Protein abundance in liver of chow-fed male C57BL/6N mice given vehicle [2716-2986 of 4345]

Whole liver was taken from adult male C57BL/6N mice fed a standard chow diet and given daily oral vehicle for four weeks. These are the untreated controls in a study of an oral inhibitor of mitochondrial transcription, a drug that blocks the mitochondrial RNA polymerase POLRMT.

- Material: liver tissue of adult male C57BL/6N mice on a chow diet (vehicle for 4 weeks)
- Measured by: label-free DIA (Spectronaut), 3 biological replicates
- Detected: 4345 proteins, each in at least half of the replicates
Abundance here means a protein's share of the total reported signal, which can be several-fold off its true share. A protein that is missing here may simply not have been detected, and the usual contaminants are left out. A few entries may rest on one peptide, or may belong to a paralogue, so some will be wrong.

Coronin-1A (Coro1a): 18 ppm; Epididymis-specific alpha-mannosidase (Man2b2): 18 ppm; Dehydrogenase/reductase 7 like 1 (Dhrs7l): 18 ppm; RAC-beta serine/threonine-protein kinase (Akt2): 18 ppm; Tether containing UBX domain for GLUT4 (Aspscr1): 18 ppm; Transmembrane anterior posterior transformation protein 1 (Tapt1): 18 ppm; 55 kDa erythrocyte membrane protein (Mpp1): 18 ppm; SUMO-activating enzyme subunit 1 (Sae1): 18 ppm; Insulin receptor (Insr): 18 ppm; T-complex protein 1 subunit zeta-2 (Cct6b): 18 ppm; Alpha-adducin (Add1): 18 ppm.
Protein mono-ADP-ribosyltransferase PARP4 (Parp4): 18 ppm; Amidophosphoribosyltransferase (Ppat): 18 ppm; Plasma membrane calcium-transporting ATPase 1 (Atp2b1): 18 ppm; Large ribosomal subunit protein uL22m (Mrpl22): 18 ppm; Complement factor I (Cfi): 18 ppm; E3 ubiquitin-protein ligase HUWE1 (Huwe1): 18 ppm; UV excision repair protein RAD23 homolog A (Rad23a): 18 ppm; Nuclear pore complex protein Nup155 (Nup155): 18 ppm; Nuclear mitotic apparatus protein 1 (Numa1): 18 ppm; Ras association (RalGDS/AF-6) and pleckstrin homology domains 1 (Raph1): 18 ppm; Akr1c20 protein (Akr1c20): 18 ppm.
3-ketodihydrosphingosine reductase (Kdsr): 18 ppm; Ankycorbin (Rai14): 18 ppm; Protein argonaute-2 (Ago2): 18 ppm; Vinexin (Sorbs3): 18 ppm; Heparin cofactor 2 (Serpind1): 18 ppm; Syntaxin-binding protein 3 (Stxbp3): 18 ppm; Superkiller complex protein 2 (Skic2): 18 ppm; Rab3 GTPase-activating protein catalytic subunit (Rab3gap1): 18 ppm; N-alpha-acetyltransferase 10 (Naa10): 18 ppm; Large ribosomal subunit protein uL15m (Mrpl15): 18 ppm; Transcriptional coactivator YAP1 (Yap1): 18 ppm.
Serine and arginine-rich splicing factor 11 (Srsf11): 18 ppm; 1-phosphatidylinositol 4,5-bisphosphate phosphodiesterase eta-1 (Plch1): 17 ppm; Mitogen-activated protein kinase 9 (Mapk9): 17 ppm; Large ribosomal subunit protein uL11m (Mrpl11): 17 ppm; Gamma-aminobutyric acid receptor-associated protein-like 1 (Gabarapl1): 17 ppm; Peripheral plasma membrane protein CASK (Cask): 17 ppm; mRNA cap guanine-N(7) methyltransferase (Rnmt): 17 ppm; Plasma kallikrein (Klkb1): 17 ppm; Methylosome subunit pICln (Clns1a): 17 ppm; Trans-Golgi network integral membrane protein 1 (Tgoln1): 17 ppm; Histone H2A type 2-B (H2ac21): 17 ppm.
Ubiquitin-conjugating enzyme E2 G1 (Ube2g1): 17 ppm; TSC22 domain family protein 1 (Tsc22d1): 17 ppm; Vacuolar protein-sorting-associated protein 36 (Vps36): 17 ppm; Ubiquitin carboxyl-terminal hydrolase 4 (Usp4): 17 ppm; ER membrane protein complex subunit 3 (Emc3): 17 ppm; Endoplasmic reticulum-Golgi intermediate compartment protein 3 (Ergic3): 17 ppm; Rabankyrin-5 (Ankfy1): 17 ppm; Y-box-binding protein 3 (Ybx3): 17 ppm; Lys-63-specific deubiquitinase BRCC36 (Brcc3): 17 ppm; ER lumen protein-retaining receptor 2 (Kdelr2): 17 ppm; Vesicle-associated membrane protein 5 (Vamp5): 17 ppm.
D-aminoacyl-tRNA deacylase 2 (Dtd2): 17 ppm; Multifunctional methyltransferase subunit TRM112-like protein (Trmt112): 17 ppm; Caveolae-associated protein 2 (Cavin2): 17 ppm; N-acetylgalactosamine kinase (Galk2): 17 ppm; Vesicle transport protein SFT2B (Sft2d2): 17 ppm; WASH complex subunit 5 (Washc5): 17 ppm; Gem-associated protein 2 (Gemin2): 17 ppm; Signal transducer and activator of transcription 5B (Stat5b): 17 ppm; Growth arrest-specific protein 2 (Gas2): 17 ppm; Adenosine deaminase (Ada): 17 ppm; Flotillin-2 (Flot2): 17 ppm.
ATP-binding cassette sub-family C member 3 (Abcc3): 17 ppm; Translation initiation factor eIF2B subunit gamma (Eif2b3): 17 ppm; U5 small nuclear ribonucleoprotein 40 kDa protein (Snrnp40): 17 ppm; Procollagen galactosyltransferase 1 (Colgalt1): 17 ppm; cAMP-dependent protein kinase catalytic subunit alpha (Prkaca): 17 ppm; Probable leucine--tRNA ligase, mitochondrial (Lars2): 17 ppm; Immunoglobulin heavy variable 1-31 (Ighv1-31): 17 ppm; Peroxisomal biogenesis factor 39 (Pex39): 17 ppm; Protein jagunal homolog 1 (Jagn1): 17 ppm; Phosphorylase b kinase regulatory subunit alpha, liver isoform (Phka2): 17 ppm; Spectrin beta chain, erythrocytic (Sptb): 17 ppm.
CMP-N-acetylneuraminate-beta-galactosamide-alpha-2,3-sialyltransferase 1 (St3gal1): 17 ppm; Integral membrane protein 2B (Itm2b): 17 ppm; Rho GTPase-activating protein 1 (Arhgap1): 17 ppm; Calcium uniporter protein, mitochondrial (Mcu): 17 ppm; Small ribosomal subunit protein uS7m (Mrps7): 17 ppm; Exocyst complex component 7 (Exoc7): 17 ppm; V-type proton ATPase subunit C 1 (Atp6v1c1): 17 ppm; DnaJ homolog subfamily B member 4 (Dnajb4): 17 ppm; NEDD8-activating enzyme E1 catalytic subunit (Uba3): 17 ppm; Solute carrier family 35 member B1 (Slc35b1): 17 ppm; Heparan-alpha-glucosaminide N-acetyltransferase (Hgsnat): 17 ppm.
E3 ubiquitin-protein ligase HECTD3 (Hectd3): 17 ppm; 2-methoxy-6-polyprenyl-1,4-benzoquinol methylase, mitochondrial (Coq5): 17 ppm; Cyclin-dependent kinase 5 (Cdk5): 17 ppm; LETM1 domain-containing protein 1 (Letmd1): 17 ppm; Anamorsin (Ciapin1): 17 ppm; Golgi-specific brefeldin A-resistance guanine nucleotide exchange factor 1 (Gbf1): 16 ppm; PHD finger-like domain-containing protein 5A (Phf5a): 16 ppm; Transcription elongation factor A protein 1 (Tcea1): 16 ppm; F-box only protein 3 (Fbxo3): 16 ppm; Cell adhesion molecule 1 (Cadm1): 16 ppm; ATP-binding cassette sub-family B member 6 (Abcb6): 16 ppm.
Extended synaptotagmin-1 (Esyt1): 16 ppm; Long-chain fatty acid transport protein 4 (Slc27a4): 16 ppm; Mitochondrial nicotinamide adenine dinucleotide transporter SLC25A51 (Slc25a51): 16 ppm; Phosphorylase b kinase regulatory subunit beta (Phkb): 16 ppm; Oxidoreductase-like domain-containing protein 1 (Oxld1): 16 ppm; Charged multivesicular body protein 1a (Chmp1a): 16 ppm; SWI/SNF complex subunit SMARCC2 (Smarcc2): 16 ppm; Pituitary tumor-transforming gene 1 protein-interacting protein (Pttg1ip): 16 ppm; Peroxisomal ATPase PEX6 (Pex6): 16 ppm; Protein arginine N-methyltransferase 1 (Prmt1): 16 ppm; Large ribosomal subunit protein uL4m (Mrpl4): 16 ppm.
TAF15 RNA polymerase II, TATA box binding protein (TBP)-associated factor (Taf15): 16 ppm; Beta-hexosaminidase subunit alpha (Hexa): 16 ppm; Nucleolar protein 1 (Nop2): 16 ppm; Ubiquinol-cytochrome c reductase complex assembly factor 4 (Uqcc4): 16 ppm; Growth factor receptor-bound protein 14 (Grb14): 16 ppm; Toll-interacting protein (Tollip): 16 ppm; Elongator complex protein 1 (Elp1): 16 ppm; Ras-related protein Rab-4A (Rab4a): 16 ppm; Cytochrome c oxidase subunit 7A1, mitochondrial (Cox7a1): 16 ppm; G protein-regulated inducer of neurite outgrowth 3 (Gprin3): 16 ppm; X-ray repair cross-complementing protein 5 (Xrcc5): 16 ppm.
NAD(P)H dehydrogenase [quinone] 1 (Nqo1): 16 ppm; FERM, ARHGEF and pleckstrin domain-containing protein 2 (Farp2): 16 ppm; Nuclear pore membrane glycoprotein 210 (Nup210): 16 ppm; Probable thioesterase PNKD (Pnkd): 16 ppm; Low-density lipoprotein receptor (Ldlr): 16 ppm; Spliceosome associated factor 3, U4/U6 recycling protein (Sart3): 16 ppm; Syntaxin-7 (Stx7): 16 ppm; Mia3: 16 ppm; Cell cycle and apoptosis regulator protein 2 (Ccar2): 16 ppm; Protein flightless-1 homolog (Flii): 16 ppm; Protein FAM3C (Fam3c): 16 ppm.
Chromodomain-helicase-DNA-binding protein 4 (Chd4): 16 ppm; Glycogen phosphorylase, brain form (Pygb): 16 ppm; NHL repeat-containing protein 3 (Nhlrc3): 16 ppm; Trimethyllysine dioxygenase, mitochondrial (Tmlhe): 16 ppm; Zyxin (Zyx): 16 ppm; Eukaryotic translation initiation factor 4E-binding protein 2 (Eif4ebp2): 16 ppm; Casein kinase I isoform alpha (Csnk1a1): 16 ppm; Ergosterol biosynthetic protein 28 homolog (Erg28): 16 ppm; Small ribosomal subunit protein uS10m (Mrps10): 16 ppm; Guanine nucleotide-binding protein subunit alpha-13 (Gna13): 16 ppm; Ubiquitin-protein ligase E3A (Ube3a): 16 ppm.
Golgi apparatus protein 1 (Glg1): 16 ppm; Adenosine 5'-monophosphoramidase HINT3 (Hint3): 16 ppm; Cytoplasmic dynein 1 light intermediate chain 2 (Dync1li2): 16 ppm; Structural maintenance of chromosomes protein 1A (Smc1a): 16 ppm; Dihydroorotate dehydrogenase (quinone), mitochondrial (Dhodh): 16 ppm; Splicing factor 3B subunit 6 (Sf3b6): 16 ppm; Poly [ADP-ribose] polymerase (Parp1): 16 ppm; Tensin-2 (Tns2): 16 ppm; BCL2/adenovirus E1B 19 kDa protein-interacting protein 3 (Bnip3): 16 ppm; Prefoldin subunit 4 (Pfdn4): 16 ppm; Mitochondrial inner membrane protein OXA1L (Oxa1l): 16 ppm.
Mitochondrial inner membrane m-AAA protease component AFG3L1 (Afg3l1): 16 ppm; Ubiquitin-conjugating enzyme E2 A (Ube2a): 16 ppm; Serine hydrolase-like protein (Serhl): 16 ppm; E3 ubiquitin-protein ligase ARIH1 (Arih1): 16 ppm; Protein odr-4 homolog (Odr4): 15 ppm; Glycosylated lysosomal membrane protein (Glmp): 15 ppm; Lipopolysaccharide-responsive and beige-like anchor protein (Lrba): 15 ppm; Myc box-dependent-interacting protein 1 (Bin1): 15 ppm; ERBB receptor feedback inhibitor 1 (Errfi1): 15 ppm; 5-formyltetrahydrofolate cyclo-ligase (Mthfsl): 15 ppm; Cytosolic iron-sulfur assembly component 3 (Ciao3): 15 ppm.
Nicotinamide N-methyltransferase (Nnmt): 15 ppm; C2 domain-containing protein 2 (C2cd2): 15 ppm; Protein phosphatase 3 catalytic subunit alpha (Ppp3ca): 15 ppm; Ubiquinone biosynthesis protein COQ4 homolog, mitochondrial (Coq4): 15 ppm; Sphingosine kinase 2 (Sphk2): 15 ppm; UDP-N-acetylglucosamine--peptide N-acetylglucosaminyltransferase 110 kDa subunit (Ogt): 15 ppm; Electrogenic sodium bicarbonate cotransporter 1 (Slc4a4): 15 ppm; Ras-related protein Rab-35 (Rab35): 15 ppm; Splicing factor 45 (Rbm17): 15 ppm; Sarcolemmal membrane-associated protein (Slmap): 15 ppm; Inosine-5'-monophosphate dehydrogenase 1 (Impdh1): 15 ppm.
Trafficking protein particle complex subunit 1 (Trappc1): 15 ppm; Protein Noxp20 (Fam114a1): 15 ppm; Sphingosine-1-phosphate phosphatase 1 (Sgpp1): 15 ppm; Transmembrane protein 230 (Tmem230): 15 ppm; Testis-expressed protein 264 homolog (Tex264): 15 ppm; V-type proton ATPase 116 kDa subunit a 1 (Atp6v0a1): 15 ppm; Presenilin-associated rhomboid-like protein, mitochondrial (Parl): 15 ppm; Sialidase-1 (Neu1): 15 ppm; Kinesin light chain 4 (Klc4): 15 ppm; ATP-binding cassette sub-family F member 2 (Abcf2): 15 ppm; DENN domain-containing protein 10 (Dennd10): 15 ppm.
Pleckstrin homology domain-containing family A member 6 (Plekha6): 15 ppm; Large ribosomal subunit protein uL3m (Mrpl3): 15 ppm; Mitochondrial inner membrane m-AAA protease component paraplegin (Spg7): 15 ppm; Beta-parvin (Parvb): 15 ppm; Retinol dehydrogenase 13 (Rdh13): 15 ppm; GTP-binding protein Rheb (Rheb): 15 ppm; Protein dpy-30 homolog (Dpy30): 15 ppm; Motile sperm domain-containing protein 2 (Mospd2): 15 ppm; Cytochrome P450 20A1 (Cyp20a1): 15 ppm; Hemoglobin subunit beta-H1 (Hbb-bh1): 15 ppm; Nucleoside diphosphate kinase 3 (Nme3): 15 ppm.
FACT complex subunit SSRP1 (Ssrp1): 15 ppm; Ectonucleotide pyrophosphatase/phosphodiesterase family member 1 (Enpp1): 15 ppm; Vesicle transport through interaction with t-SNAREs homolog 1B (Vti1b): 15 ppm; HIG1 domain family member 1A, mitochondrial (Higd1a): 15 ppm; AFG1-like ATPase (Afg1l): 15 ppm; Caspase-6 (Casp6): 15 ppm; Coiled-coil domain-containing protein 124 (Ccdc124): 15 ppm; Ribosomal protein S6 kinase beta-2 (Rps6kb2): 15 ppm; ADP-ribosylation factor-binding protein GGA1 (Gga1): 15 ppm; Ribokinase (Rbks): 15 ppm; Ubiquitin-conjugating enzyme E2 Z (Ube2z): 15 ppm.
COMM domain-containing protein 3 (Commd3): 15 ppm; Leucine-rich repeat flightless-interacting protein 2 (Lrrfip2): 15 ppm; Septin-10 (Septin10): 15 ppm; Synaptosomal-associated protein 29 (Snap29): 15 ppm; Angiotensinogen (Agt): 15 ppm; Peroxisomal ATPase PEX1 (Pex1): 15 ppm; Emerin (Emd): 15 ppm; BRISC and BRCA1-A complex member 1 (Babam1): 15 ppm; TBC1 domain family member 17 (Tbc1d17): 15 ppm; ATP-binding cassette sub-family F member 3 (Abcf3): 15 ppm; Pleckstrin homology-like domain family A member 1 (Phlda1): 15 ppm.
Cathepsin O (Ctso): 15 ppm; Putative glutathione-specific gamma-glutamylcyclotransferase 2 (Chac2): 15 ppm; Large ribosomal subunit protein mL63 (Mrpl57): 15 ppm; La-related protein 4B (Larp4b): 15 ppm; Major urinary protein 19 (Mup19): 14 ppm; Predicted gene, 17949 (Gm17949): 14 ppm; Mitochondrial fission regulator 1-like (Mtfr1l): 14 ppm; Glutamine amidotransferase-like class 1 domain-containing protein 1 (Gatd1): 14 ppm; Acyl-coenzyme A thioesterase 8 (Acot8): 14 ppm; Mitochondrial import inner membrane translocase subunit Tim29 (Timm29): 14 ppm; 2-hydroxyacyl-CoA lyase 2 (Ilvbl): 14 ppm.
Neuroplastin (Nptn): 14 ppm; Cytidine deaminase (Cda): 14 ppm; Ferredoxin-2, mitochondrial (Fdx2): 14 ppm; Solute carrier family 2, facilitated glucose transporter member 9 (Slc2a9): 14 ppm; Peroxisomal leader peptide-processing protease (Tysnd1): 14 ppm; Dimethylaniline monooxygenase [N-oxide-forming] 2 (Fmo2): 14 ppm; Heat shock 70 kDa protein 13 (Hspa13): 14 ppm; DnaJ homolog subfamily C member 7 (Dnajc7): 14 ppm; Palladin (Palld): 14 ppm; Ankyrin-1 (Ank1): 14 ppm; Nuclear inhibitor of protein phosphatase 1 (Ppp1r8): 14 ppm.
Syntaxin-binding protein 2 (Stxbp2): 14 ppm; Protein kish-A (Tmem167a): 14 ppm; Large ribosomal subunit protein uL23m (Mrpl23): 14 ppm; Ras-related protein R-Ras2 (Rras2): 14 ppm; Rap1 GTPase-GDP dissociation stimulator 1 (Rap1gds1): 14 ppm; Ran-binding protein 3 (Ranbp3): 14 ppm; Nidogen-1 (Nid1): 14 ppm; Protein FAM210A (Fam210a): 14 ppm; Cadps: 14 ppm; D-aminoacyl-tRNA deacylase 1 (Dtd1): 14 ppm; Dolichyl-diphosphooligosaccharide--protein glycosyltransferase subunit TMEM258 (Tmem258): 14 ppm.
Intersectin-1 (Itsn1): 14 ppm; Ataxin-7-like protein 3B (Atxn7l3b): 14 ppm; Interleukin-1 receptor accessory protein (Il1rap): 14 ppm; Tight junction protein 3 (Tjp3): 14 ppm; RWD domain-containing protein 1 (Rwdd1): 14 ppm; Mitogen-activated protein kinase 14 (Mapk14): 14 ppm; ATP-dependent RNA helicase DHX29 (Dhx29): 14 ppm; Paxillin (Pxn): 14 ppm; Small ribosomal subunit protein bS18m (Mrps18c): 14 ppm; Fatty acid desaturase 6 (Fads6): 14 ppm; Nucleoporin NUP35 (Nup35): 14 ppm.
Collagen alpha-2(V) chain (Col5a2): 14 ppm; Serine/threonine-protein phosphatase 2A 56 kDa regulatory subunit (Ppp2r5d): 14 ppm; Tubulin-specific chaperone E (Tbce): 14 ppm; WW domain-binding protein 11 (Wbp11): 14 ppm; MAPK regulated corepressor interacting protein 2 (Mcrip2): 14 ppm; Small ribosomal subunit protein mS35 (Mrps35): 14 ppm; Cytosolic iron-sulfur assembly component 2B (Ciao2b): 14 ppm.